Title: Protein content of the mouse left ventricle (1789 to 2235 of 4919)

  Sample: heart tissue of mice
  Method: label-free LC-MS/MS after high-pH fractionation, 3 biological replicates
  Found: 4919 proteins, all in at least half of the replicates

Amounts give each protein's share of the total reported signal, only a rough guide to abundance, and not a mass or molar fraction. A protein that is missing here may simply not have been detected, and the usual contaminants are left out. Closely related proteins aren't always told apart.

Gene name,Name,Abundance (ppm)
Slc20a2,Sodium-dependent phosphate transporter 2,31
Mfn2,Mitofusin-2,31
Hnrnpc,Heterogeneous nuclear ribonucleoproteins C1/C2,31
Aoc3,Amine oxidase [copper-containing] 3,31
Dcps,m7GpppX diphosphatase,31
Dars2,"Aspartate--tRNA ligase, mitochondrial",30
Eif4a2,Eukaryotic initiation factor 4A-II,30
Usp47,Ubiquitin carboxyl-terminal hydrolase 47,30
Ndufa1,NADH dehydrogenase [ubiquinone] 1 alpha subcomplex subunit 1,30
Hip1,Huntingtin-interacting protein 1,30
Hint3,Adenosine 5'-monophosphoramidase HINT3,30
Cdh5,Cadherin-5,30
Fn3k,Fructosamine-3-kinase,30
Tcap,Telethonin,30
Tmsb10,Thymosin beta-10,30
Golga5,Golgin subfamily A member 5,30
Phka1,"Phosphorylase b kinase regulatory subunit alpha, skeletal muscle isoform",30
Naa10,N-alpha-acetyltransferase 10,30
Flad1,FAD synthase,30
Atp2b4,Plasma membrane calcium-transporting ATPase 4,30
Itga2b,Integrin alpha-IIb,30
Dguok,"Deoxyguanosine kinase, mitochondrial",30
Agrn,agrin,30
Ubxn6,UBX domain-containing protein 6,30
Pfdn6,Prefoldin subunit 6,30
Taok3,Serine/threonine-protein kinase TAO3,30
Stk24,Serine/threonine-protein kinase 24,30
Dhrs7,Dehydrogenase/reductase SDR family member 7,30
Vasp,Vasodilator-stimulated phosphoprotein,29
Myo18b,myosin XVIIIb,29
Cars2,cysteinyl-tRNA synthetase 2 (mitochondrial)(putative),29
Usp39,Ubiquitin carboxyl-terminal hydrolase 39,29
Ap3b1,AP-3 complex subunit beta-1,29
Chchd10,coiled-coil-helix-coiled-coil-helix domain containing 10,29
Cnn2,Calponin-2,29
Apoc3,apolipoprotein C-III,29
Stx7,syntaxin 7,29
Itih3,Inter-alpha-trypsin inhibitor heavy chain H3,29
Add3,Gamma-adducin,29
Afg2a,ATPase family gene 2 protein homolog A,29
Ufc1,Ubiquitin-fold modifier-conjugating enzyme 1,29
Efhd2,EF hand domain containing 2,29
Oxa1l,Mitochondrial inner membrane protein OXA1L,29
Aak1,AP2-associated protein kinase 1,29
Dnajc28,DnaJ homolog subfamily C member 28,29
Tppp,Tubulin polymerization-promoting protein,29
Ppme1,Protein phosphatase methylesterase 1,29
Poldip2,Polymerase delta-interacting protein 2,29
Lias,lipoic acid synthetase,29
Mrpl17,Large ribosomal subunit protein bL17m,29
Ap2a1,AP-2 complex subunit alpha-1,29
Marcks,Myristoylated alanine-rich C-kinase substrate,29
Timm29,Mitochondrial import inner membrane translocase subunit Tim29,29
Golga2,Golgin subfamily A member 2,29
Mrpl57,Large ribosomal subunit protein mL63,29
Epn1,Epsin-1,29
Celf1,CUGBP Elav-like family member 1,29
Ube2o,(E3-independent) E2 ubiquitin-conjugating enzyme UBE2O,29
Sarnp,SAP domain-containing ribonucleoprotein,29
Numa1,Nuclear mitotic apparatus protein 1,29
Ptprm,"protein tyrosine phosphatase, receptor type, M",29
Psmd5,26S proteasome non-ATPase regulatory subunit 5,29
Clta,"clathrin, light polypeptide (Lca)",29
Snrpb/Snrpn,Small nuclear ribonucleoprotein-associated protein B,28
Ucp3,Putative mitochondrial transporter UCP3,28
Ddx17,DEAD (Asp-Glu-Ala-Asp) box polypeptide 17,28
Rabggta,Geranylgeranyl transferase type-2 subunit alpha,28
Tpp1,Tripeptidyl-peptidase 1,28
Rpl38,Large ribosomal subunit protein eL38,28
Nptn,Neuroplastin,28
Uba2,SUMO-activating enzyme subunit 2,28
C6,Complement component C6,28
Wbp2,WW domain-binding protein 2,28
Trdn,Triadin,28
Ube2k,Ubiquitin-conjugating enzyme E2 K,28
Plcb3,"1-phosphatidylinositol 4,5-bisphosphate phosphodiesterase beta-3",28
Ppp1r12a,Protein phosphatase 1 regulatory subunit 12A,28
Tns2,Tensin-2,28
Rps6ka3,Ribosomal protein S6 kinase alpha-3,28
Ddost,Dolichyl-diphosphooligosaccharide--protein glycosyltransferase 48 kDa subunit,28
Cnot7,CCR4-NOT transcription complex subunit 7,28
Ensa,Alpha-endosulfine,28
Tmlhe,"trimethyllysine hydroxylase, epsilon",28
Hmgb3,High mobility group protein B3,28
M6pr,Cation-dependent mannose-6-phosphate receptor,28
Msi2,musashi RNA-binding protein 2,28
Alas1,"5-aminolevulinate synthase, non-specific, mitochondrial",27
Hnrnpr,heterogeneous nuclear ribonucleoprotein R,27
Synpo,Synaptopodin,27
Map2k3,Dual specificity mitogen-activated protein kinase kinase 3,27
Crk,Adapter molecule crk,27
Git1,ARF GTPase-activating protein GIT1,27
Rbp1,Retinol-binding protein 1,27
Rhot1,Mitochondrial Rho GTPase 1,27
Ltbp4,Latent-transforming growth factor beta-binding protein 4,27
Vldlr,Very low-density lipoprotein receptor,27
Myl1,"Myosin light chain 1/3, skeletal muscle isoform",27
Vps25,Vacuolar protein-sorting-associated protein 25,27
Rras2,Ras-related protein R-Ras2,27
Ythdf3,YTH domain-containing family protein 3,27
Mrpl18,Large ribosomal subunit protein uL18m,27
Gbp2,Guanylate-binding protein 2,27
Rasip1,Ras-interacting protein 1,27
Ctsa,Lysosomal protective protein,27
Rars2,"Probable arginine--tRNA ligase, mitochondrial",26
Txndc5,Thioredoxin domain-containing protein 5,26
Pdlim3,PDZ and LIM domain protein 3,26
Hnrnpul1,Heterogeneous nuclear ribonucleoprotein U-like protein 1,26
Hras,GTPase HRas,26
Mmrn2,Multimerin-2,26
Timm21,Mitochondrial import inner membrane translocase subunit Tim21,26
Gcat,"2-amino-3-ketobutyrate coenzyme A ligase, mitochondrial",26
Erh,Enhancer of rudimentary homolog,26
Fam114a2,Protein FAM114A2,26
Psmd12,26S proteasome non-ATPase regulatory subunit 12,26
Map2k2,Dual specificity mitogen-activated protein kinase kinase 2,26
Snx1,sorting nexin 1,26
Armc6,Armadillo repeat-containing protein 6,26
Mrps16,Small ribosomal subunit protein bS16m,26
Lamtor1,Ragulator complex protein LAMTOR1,26
Mtm1,X-linked myotubular myopathy gene 1,26
Lactb,"Serine beta-lactamase-like protein LACTB, mitochondrial",26
Pptc7,Protein phosphatase PTC7 homolog,26
Clasp2,CLIP associating protein 2,26
Tomm22,Mitochondrial import receptor subunit TOM22 homolog,26
Gpld1,glycosylphosphatidylinositol specific phospholipase D1,26
Ap1m1,AP-1 complex subunit mu-1,26
Snrnp70,U1 small nuclear ribonucleoprotein 70 kDa,25
Snrpd1,Small nuclear ribonucleoprotein Sm D1,25
Trmu,Mitochondrial tRNA-specific 2-thiouridylase 1,25
Gorasp2,Golgi reassembly-stacking protein 2,25
Filip1,Filamin-A-interacting protein 1,25
Rps29,Small ribosomal subunit protein uS14,25
Srpra,Signal recognition particle receptor subunit alpha,25
Anp32b,Acidic leucine-rich nuclear phosphoprotein 32 family member B,25
Edc4,enhancer of mRNA decapping 4,25
Hmga1,High mobility group protein HMG-I/HMG-Y,25
Snx12,sorting nexin 12,25
Map3k20,Mitogen-activated protein kinase kinase kinase 20,25
Prob1,proline rich basic protein 1,25
Nln,"Neurolysin, mitochondrial",25
Abcd3,ATP-binding cassette sub-family D member 3,25
Gatb,"Glutamyl-tRNA(Gln) amidotransferase subunit B, mitochondrial",25
Rilp,Rab-interacting lysosomal protein,25
Naprt,Nicotinate phosphoribosyltransferase,25
Hnrnpdl,heterogeneous nuclear ribonucleoprotein D-like,25
Lnpk,Endoplasmic reticulum junction formation protein lunapark,25
Gpsm1,G-protein-signaling modulator 1,25
Ruvbl1,RuvB-like 1,25
Arhgef12,Rho guanine nucleotide exchange factor (GEF) 12,25
Cul4a,Cullin-4A,25
Rpia,Ribose-5-phosphate isomerase,25
Pea15,Astrocytic phosphoprotein PEA-15,25
Tor1aip1,Torsin-1A-interacting protein 1,25
Ifi211,Interferon-activable protein 211,25
Ctps1,CTP synthase 1,25
Rrad,Ras-related associated with diabetes,25
Stub1,E3 ubiquitin-protein ligase CHIP,25
Guf1,"Translation factor Guf1, mitochondrial",25
Rbpms,RNA-binding protein with multiple splicing,25
Bnip1,Vesicle transport protein SEC20,25
Metap1,Methionine aminopeptidase 1,25
Tomm20,Mitochondrial import receptor subunit TOM20 homolog,25
Prelp,Prolargin,24
Cav3,Caveolin-3,24
Prorsd1,Prolyl-tRNA synthetase associated domain-containing protein 1,24
Csnk2b,Casein kinase II subunit beta,24
Myzap,Myocardial zonula adherens protein,24
Vps26a,Vacuolar protein sorting-associated protein 26A,24
Dcun1d2,DCN1-like protein 2,24
Itgb1bp2,Integrin beta-1-binding protein 2,24
Echdc1,Ethylmalonyl-CoA decarboxylase,24
Stxbp3,Syntaxin-binding protein 3,24
Hmgn5,High mobility group nucleosome-binding domain-containing protein 5,24
Prune1,Exopolyphosphatase PRUNE1,24
Mrpl55,Large ribosomal subunit protein mL55,24
Igfbp7,insulin-like growth factor binding protein 7,24
Rala,Ras-related protein Ral-A,24
Gclm,Glutamate--cysteine ligase regulatory subunit,24
Fbln5,Fibulin-5,24
Rexo2,"Oligoribonuclease, mitochondrial",24
Hspb3,Heat shock protein beta-3,24
Dtymk,Thymidylate kinase,24
Mrps10,mitochondrial ribosomal protein S10,24
Fkbp8,Peptidyl-prolyl cis-trans isomerase FKBP8,24
Dhx15,ATP-dependent RNA helicase DHX15,24
Cyb5r1,NADH-cytochrome b5 reductase 1,24
Eif3l,Eukaryotic translation initiation factor 3 subunit L,24
Mrpl54,Large ribosomal subunit protein mL54,24
Il1rap,Interleukin-1 receptor accessory protein,24
Cops8,COP9 signalosome complex subunit 8,23
Actl6a,Actin-like protein 6A,23
Mt2,Metallothionein-2,23
Cpne3,Copine-3,23
Pbxip1,Pre-B-cell leukemia transcription factor-interacting protein 1,23
Sar1b,Small COPII coat GTPase SAR1B,23
Puf60,Poly(U)-binding-splicing factor PUF60,23
Rab12,"RAB12, member RAS oncogene family",23
Dync1li2,Cytoplasmic dynein 1 light intermediate chain 2,23
Egln1,Egl nine homolog 1,23
Nubpl,Iron-sulfur cluster transfer protein NUBPL,23
Ufl1,E3 UFM1-protein ligase 1,23
Prpf6,Pre-mRNA-processing factor 6,23
Uqcc3,Ubiquinol-cytochrome-c reductase complex assembly factor 3,23
Sncg,Gamma-synuclein,23
Usp4,Ubiquitin carboxyl-terminal hydrolase 4,23
Mta2,Metastasis-associated protein MTA2,23
Mtx1,metaxin 1,23
Zbtb8os,zinc finger and BTB domain containing 8 opposite strand,23
S100a9,Protein S100-A9,23
Nufip2,FMR1-interacting protein NUFIP2,23
Mrps21,Small ribosomal subunit protein bS21m,23
Homer1,Homer protein homolog 1,23
Ppp6r3,"protein phosphatase 6, regulatory subunit 3",23
Nt5c2,"5-nucleotidase, cytosolic II",23
Gm27029,"predicted gene, 27029",23
Erlin2,Erlin-2,23
Atp2a3,Sarcoplasmic/endoplasmic reticulum calcium ATPase 3,23
Nme1,Nucleoside diphosphate kinase A,23
Dip2c,DIP2 disco-interacting protein 2 homolog C (Drosophila),23
Mrpl14,Large ribosomal subunit protein uL14m,23
Srp68,Signal recognition particle subunit SRP68,23
Arpp19,cAMP-regulated phosphoprotein 19,23
Mrpl48,mitochondrial ribosomal protein L48,23
Szrd1,SUZ RNA-binding domain-containing,23
Plcb4,"phospholipase C, beta 4",23
Ralb,Ras-related protein Ral-B,23
Vps41,Vacuolar protein sorting-associated protein 41 homolog,23
Nudt7,Peroxisomal coenzyme A diphosphatase NUDT7,23
Dnajc7,DnaJ homolog subfamily C member 7,23
Chd4,Chromodomain-helicase-DNA-binding protein 4,23
Sae1,SUMO-activating enzyme subunit 1,22
Cd34,Hematopoietic progenitor cell antigen CD34,22
Srsf5,Serine/arginine-rich splicing factor 5,22
Dcaf8,DDB1- and CUL4-associated factor 8,22
Mrps24,Small ribosomal subunit protein uS3m,22
Akap9,A kinase (PRKA) anchor protein (yotiao) 9,22
Wdr37,WD repeat-containing protein 37,22
Slc25a46,Mitochondrial outer membrane protein SLC25A46,22
Arl8a,ADP-ribosylation factor-like protein 8A,22
Rps27,Small ribosomal subunit protein eS27,22
ENSMUSG00000031938,Ester hydrolase C11orf54 homolog,22
Ppp1r14c,Protein phosphatase 1 regulatory subunit 14C,22
Cox7a2l,cytochrome c oxidase subunit VIIa polypeptide 2-like,22
Rbx1,E3 ubiquitin-protein ligase RBX1,22
Rhoc,Rho-related GTP-binding protein RhoC,22
Eif4e3,Eukaryotic translation initiation factor 4E type 3,22
Mrps18b,Small ribosomal subunit protein mS40,22
Map1lc3a,Microtubule-associated protein 1 light chain 3 alpha,22
Trmt10c,tRNA methyltransferase 10 homolog C,22
Scamp1,Secretory carrier-associated membrane protein 1,22
Emc1,ER membrane protein complex subunit 1,22
Sub1,Activated RNA polymerase II transcriptional coactivator p15,22
Epb42,Protein 4.2,22
Hars2,"Histidine--tRNA ligase, mitochondrial",22
Nub1,NEDD8 ultimate buster 1,22
Git2,ARF GTPase-activating protein GIT2,22
Nxf1,Nuclear RNA export factor 1,22
Top3b,DNA topoisomerase 3-beta-1,22
Rab5b,Ras-related protein Rab-5B,22
Ndufaf3,NADH dehydrogenase [ubiquinone] 1 alpha subcomplex assembly factor 3,22
Dek,Protein DEK,22
Smtn,Smoothelin,22
Bola2,BolA-like protein 2,22
Gng11,Guanine nucleotide-binding protein G(I)/G(S)/G(O) subunit gamma-11,22
Mapk14,Mitogen-activated protein kinase 14,21
Ddx3x/D1Pas1,ATP-dependent RNA helicase DDX3X,21
Nans,N-acetylneuraminate-9-phosphate synthase,21
Smc3,Structural maintenance of chromosomes protein 3,21
Eif3k,Eukaryotic translation initiation factor 3 subunit K,21
Setdb1,"SET domain, bifurcated 1",21
Bzw1,eIF5-mimic protein 2,21
Timm10b,Mitochondrial import inner membrane translocase subunit Tim10 B,21
Gnao1,Guanine nucleotide-binding protein G(o) subunit alpha,21
Ppp3r1,Calcineurin subunit B type 1,21
Zzef1,Zinc finger ZZ-type and EF-hand domain-containing protein 1,21
Emd,Emerin,21
Sync,Syncoilin,21
Tecr,"trans-2,3-enoyl-CoA reductase",21
Ctage5,"CTAGE family, member 5",21
Ndufaf6,"NADH dehydrogenase (ubiquinone) complex I, assembly factor 6",21
Herc4,Probable E3 ubiquitin-protein ligase HERC4,21
Mrpl38,Large ribosomal subunit protein mL38,21
Thrap3,Thyroid hormone receptor-associated protein 3,21
Acot11,Acyl-coenzyme A thioesterase 11,21
Faf1,FAS-associated factor 1,21
Osbpl1a,Oxysterol-binding protein-related protein 1,21
Inpp1,Inositol polyphosphate 1-phosphatase,21
Adrm1,Proteasomal ubiquitin receptor ADRM1,21
Ubqln4,Ubiquilin-4,21
Cotl1,Coactosin-like protein,21
Arf1/Arf3,ADP-ribosylation factor 1,21
Txndc12,Thioredoxin domain-containing protein 12,21
Copg2,Coatomer subunit gamma-2,21
Uba6,Ubiquitin-like modifier-activating enzyme 6,21
Rtn3,Reticulon-3,21
Fau,Ubiquitin-like FUBI-ribosomal protein eS30 fusion protein,21
Mesd,LRP chaperone MESD,21
Api5,Apoptosis inhibitor 5,21
Tnxb,tenascin XB,21
Erc1,ELKS/Rab6-interacting/CAST family member 1,21
Kif1c,Kinesin-like protein KIF1C,21
Vps4b,Vacuolar protein sorting-associated protein 4B,21
Pgm3,Phosphoacetylglucosamine mutase,21
Shank3,SH3 and multiple ankyrin repeat domains protein 3,21
Get3,ATPase GET3,21
Serpinb9,"serine (or cysteine) peptidase inhibitor, clade B, member 9",21
Sec61b,Protein transport protein Sec61 subunit beta,21
Tpd52,tumor protein D52,21
Atpaf2,ATP synthase mitochondrial F1 complex assembly factor 2,21
Efemp1,EGF-containing fibulin-like extracellular matrix protein 1,21
Nenf,Neudesin,21
Creld1,Protein disulfide isomerase Creld1,21
Hnrnph2,Heterogeneous nuclear ribonucleoprotein H2,21
Sirt2,NAD-dependent protein deacetylase sirtuin-2,21
Epb41l3,Band 4.1-like protein 3,21
Pitpnb,Phosphatidylinositol transfer protein beta isoform,21
Cacnb2,Voltage-dependent L-type calcium channel subunit beta-2,20
Fn3krp,Ketosamine-3-kinase,20
Rab3gap2,RAB3 GTPase activating protein subunit 2,20
Phyhd1,phytanoyl-CoA dioxygenase domain containing 1,20
Pcyox1,Prenylcysteine oxidase 1,20
Ccdc93,Coiled-coil domain-containing protein 93,20
H1-3,Histone H1.3,20
U2af2,U2 small nuclear ribonucleoprotein auxiliary factor (U2AF) 2,20
Cul2,Cullin-2,20
Rnf123,E3 ubiquitin-protein ligase RNF123,20
Scfd1,Sec1 family domain-containing protein 1,20
Nek7,NIMA (never in mitosis gene a)-related expressed kinase 7,20
Cnn1,Calponin-1,20
Ccdc22,Coiled-coil domain-containing protein 22,20
Ppat,Amidophosphoribosyltransferase,20
Niban1,Protein Niban 1,20
Ubac1,Ubiquitin-associated domain-containing protein 1,20
Dpp9,Dipeptidyl peptidase 9,20
Gcsh,"Glycine cleavage system H protein, mitochondrial",20
Mars2,"Methionine--tRNA ligase, mitochondrial",20
Rabep1,Rab GTPase-binding effector protein 1,20
F10,Coagulation factor X,20
Abcf1,ATP-binding cassette sub-family F member 1,20
Tiprl,TIP41-like protein,20
Pnpla8,Calcium-independent phospholipase A2-gamma,20
Homer2,Homer protein homolog 2,20
Rangap1,Ran GTPase-activating protein 1,20
G6pdx,Glucose-6-phosphate 1-dehydrogenase X,20
Rab3gap1,Rab3 GTPase-activating protein catalytic subunit,20
Carhsp1,Calcium-regulated heat stable protein 1,20
Iah1,Isoamyl acetate-hydrolyzing esterase 1 homolog,20
Insr,Insulin receptor,20
Nagk,N-acetyl-D-glucosamine kinase,20
Otud4,OTU domain-containing protein 4,20
Apex1,DNA repair nuclease/redox regulator APEX1,20
Pcnp,PEST proteolytic signal-containing nuclear protein,20
Smc1a,Structural maintenance of chromosomes protein 1A,20
Hnmt,Histamine N-methyltransferase,20
Hcfc1,Host cell factor 1,20
Slc2a4,"Solute carrier family 2, facilitated glucose transporter member 4",20
Lsm4,"LSM4 homolog, U6 small nuclear RNA associated (S. cerevisiae)",20
Raph1,Ras association (RalGDS/AF-6) and pleckstrin homology domains 1,20
Septin4,Septin-4,20
Pts,6-pyruvoyl tetrahydrobiopterin synthase,20
RtcA,RNA 3'-terminal phosphate cyclase,20
Trmt5,tRNA (guanine(37)-N(1))-methyltransferase,20
F12,Coagulation factor XII,20
Scly,selenocysteine lyase,20
Fmc1,Protein FMC1 homolog,19
Cdk5,Cyclin-dependent kinase 5,19
Nt5c3b,7-methylguanosine phosphate-specific 5'-nucleotidase,19
Dab2,"disabled 2, mitogen-responsive phosphoprotein",19
Abcc8,"ATP-binding cassette, sub-family C (CFTR/MRP), member 8",19
Sh3bgrl,Adapter Sh3bgrl,19
Mrpl32,mitochondrial ribosomal protein L32,19
Prepl,Prolyl endopeptidase-like,19
Aspscr1,Tether containing UBX domain for GLUT4,19
Mrpl51,Large ribosomal subunit protein mL51,19
Fbln1,Fibulin-1,19
Mrps25,Small ribosomal subunit protein mS25,19
Tomm34,Mitochondrial import receptor subunit TOM34,19
Nt5dc3,5'-nucleotidase domain-containing protein 3,19
Lamp2,Lysosome-associated membrane glycoprotein 2,19
Sms,Spermine synthase,19
Map4k4,mitogen-activated protein kinase kinase kinase kinase 4,19
Agpat3,1-acyl-sn-glycerol-3-phosphate acyltransferase gamma,19
Tmem126a,Transmembrane protein 126A,19
Kif13a,kinesin family member 13A,19
Psmg1,Proteasome assembly chaperone 1,19
Uap1l1,UDP-N-acetylhexosamine pyrophosphorylase-like protein 1,19
Fxr2,"fragile X mental retardation, autosomal homolog 2",19
Timmdc1,"Complex I assembly factor TIMMDC1, mitochondrial",19
Cd163,Scavenger receptor cysteine-rich type 1 protein M130,19
Mtus2,Microtubule-associated tumor suppressor candidate 2 homolog,19
Ipo7,Importin-7,19
Sec16a,Protein transport protein Sec16A,19
Serpina3n,"serine (or cysteine) peptidase inhibitor, clade A, member 3N",19
Xpo1,Exportin-1,19
Vat1,Synaptic vesicle membrane protein VAT-1 homolog,19
Lclat1,Lysocardiolipin acyltransferase 1,19
Stxbp1,Syntaxin-binding protein 1,19
Dpep1,Dipeptidase 1,19
Htatip2,Protein HTATIP2,19
Gm20498,predicted gene 20498,19
Acbd3,acyl-Coenzyme A binding domain containing 3,19
Chp1,Calcineurin B homologous protein 1,19
Ube3a,Ubiquitin-protein ligase E3A,19
Sco2,"Protein SCO2 homolog, mitochondrial",19
Birc6,Dual E2 ubiquitin-conjugating enzyme/E3 ubiquitin-protein ligase BIRC6,19
Hnrnpll,heterogeneous nuclear ribonucleoprotein L-like,19
Tefm,"Transcription elongation factor, mitochondrial",19
Serf2/Serf1,Small EDRK-rich factor 2,19
Lbr,Delta(14)-sterol reductase LBR,19
Ppm1f,Protein phosphatase 1F,19
Optn,Optineurin,19
Ddah1,"N(G),N(G)-dimethylarginine dimethylaminohydrolase 1",19
Enah,enabled homolog (Drosophila),19
Stk10,Serine/threonine-protein kinase 10,19
Otud6b,Deubiquitinase OTUD6B,19
Cuta,Protein CutA,19
Nudt9,"ADP-ribose pyrophosphatase, mitochondrial",19
Nudcd3,NudC domain-containing protein 3,19
Plcg1,"1-phosphatidylinositol 4,5-bisphosphate phosphodiesterase gamma-1",19
Ptpa,Serine/threonine-protein phosphatase 2A activator,19
Ppm1g,Protein phosphatase 1G,19
Preb,Guanine nucleotide-exchange factor SEC12,19
Arpin,Arpin,19
Chmp2b,Charged multivesicular body protein 2b,19
C4bpa,C4b-binding protein,19
Ptpn13,"protein tyrosine phosphatase, non-receptor type 13",19
Cr1l,Complement component receptor 1-like protein,18
Lsm12,Protein LSM12,18
Snrnp200,U5 small nuclear ribonucleoprotein 200 kDa helicase,18
Mrpl23,Large ribosomal subunit protein uL23m,18
Mrps18a,mitochondrial ribosomal protein S18A,18
Cnn3,Calponin-3,18
Usp7,ubiquitin specific peptidase 7,18
Cfp,Properdin,18
Serpina6,Corticosteroid-binding globulin,18
Akt2,RAC-beta serine/threonine-protein kinase,18
Aprt,Adenine phosphoribosyltransferase,18
Gm4788,predicted gene 4788,18
Arhgef7,Rho guanine nucleotide exchange factor 7,18
Stat1,signal transducer and activator of transcription 1,18
Nme3,Nucleoside diphosphate kinase 3,18
Hnrnpul2,Heterogeneous nuclear ribonucleoprotein U-like protein 2,18
Cpn2,Carboxypeptidase N subunit 2,18
Grcc10,Protein C10,18
Dusp23,Dual specificity protein phosphatase 23,18
Ostf1,Osteoclast-stimulating factor 1,18